# Saccharomyces cerevisiae GON7 EKC/KEOPS complex subunit GON7

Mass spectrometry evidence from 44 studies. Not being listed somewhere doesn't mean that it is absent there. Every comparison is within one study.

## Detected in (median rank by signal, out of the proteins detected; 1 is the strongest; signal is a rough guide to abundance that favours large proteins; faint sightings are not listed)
- colonies [rank 610 of 2500 (1 study)]
- cultured cells [rank 1500 of 3600 (42 studies, middle half 1300 to 2000)]

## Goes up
- desiccated and rehydrated soluble fraction vs total lysate [clarified lysate of Saccharomyces cerevisiae BY4742 cells from log-phase culture]: 1.9x (n=3)
- prior heat shock vs no heat shock, 1 h glucose starvation [haploid Saccharomyces cerevisiae cells grown in SCD medium]: 1.7x (n=4)